Title: Rattus norvegicus Dynein axonemal light chain 1 (Dnal1)

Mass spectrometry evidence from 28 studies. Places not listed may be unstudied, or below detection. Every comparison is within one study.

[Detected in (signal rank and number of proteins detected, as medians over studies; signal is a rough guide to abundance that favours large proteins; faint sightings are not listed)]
- spermatids: #1100 of 4200 (1 study)
- spermatocytes: #1400 of 4300 (1 study)
- frontal cortex: #1700 of 5800 (2 studies, 1400 to 1900)
- cerebellum molecular layer: #1600 of 5100 (1 study)
- lateral septum: #1400 of 3800 (1 study)
- testis: #1300 of 3000 (4 studies, 1000 to 1700)
- cerebellar white matter: #1800 of 4900 (1 study)
- cerebral cortex: #1900 of 3900 (1 study)
- spinal cord: #2500 of 6200 (3 studies, 2000 to 3800)
- brain: #1700 of 2800 (3 studies, 1500 to 3100)
- hippocampus: #2400 of 5200 (6 studies, 2000 to 2500)
- cortical neurons: #2300 of 4700 (1 study)
- nucleus accumbens: #2800 of 5900 (2 studies, 2400 to 3200)
- neurointermediate lobe of pituitary: #3700 of 7400 (2 studies, 3100 to 4400)
- medial amygdala: #3100 of 4500 (1 study)
- medial prefrontal cortex: #3100 of 4500 (1 study)
- INS-1E cells: #4900 of 10000 (1 study)
- primitive heart tube: #4600 of 7100 (1 study)
- heart primordium: #4900 of 7200 (1 study)

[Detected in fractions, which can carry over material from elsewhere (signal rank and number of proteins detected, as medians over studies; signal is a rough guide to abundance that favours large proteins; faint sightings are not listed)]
- spermatids, manchette: #410 of 1700 (1 study)
- frontal cortex, synaptosomes: #1800 of 6700 (1 study)

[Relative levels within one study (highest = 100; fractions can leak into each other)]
- testis 100, lung 18
- fractions of INS-1E cells: cytoplasm 100, whole 27

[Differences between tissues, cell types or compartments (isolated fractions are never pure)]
- cytoplasm vs total lysate — Rattus norvegicus INS-1E cells — 2.4x higher (n=3)
- membrane fraction vs total lysate — Rattus norvegicus INS-1E cells — quantified only in total (n=3)
- nucleus vs total lysate — Rattus norvegicus INS-1E cells — quantified only in total (n=3)
- liver vs brain — Rattus norvegicus — quantified only in brain (n=8, technical repeats)
- testis vs liver, both fresh frozen — Rattus norvegicus — quantified only in testis frozen (n=4)
- testis vs kidney — Rattus norvegicus — quantified only in testis (n=4)